## Labeo rohita ROHU_015637 – 60S ribosomal L18

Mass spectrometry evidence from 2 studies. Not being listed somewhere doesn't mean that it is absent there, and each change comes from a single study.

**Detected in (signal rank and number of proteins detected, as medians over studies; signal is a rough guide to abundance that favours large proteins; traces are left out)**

intestine | #250 of 2000 (1 study)
kidney (Labeo rohita with Edwardsiella tarda) | #210 of 660 (1 study)
kidney | #260 of 820 (1 study)